PA2527 (Probable Resistance-Nodulation-Cell Division (RND) efflux transporter), Pseudomonas aeruginosa [Q9I0V6]

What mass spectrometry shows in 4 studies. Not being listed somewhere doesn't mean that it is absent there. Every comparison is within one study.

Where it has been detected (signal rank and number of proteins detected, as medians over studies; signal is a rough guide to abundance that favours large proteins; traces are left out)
- cultured cells (Pseudomonas aeruginosa with Pseudomonas phage WCHPA-P1) [no. 2200 of 3400 (1 study)]
- cultured cells [no. 2500 of 3800 (2 studies, 2400 to 2600)]

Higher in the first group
- Pseudomonas aeruginosa clinical isolate LESB58 grown in cation-adjusted Mueller-Hinton broth | carbenicillin (4 h) vs untreated 4 h control | 3× (n=4)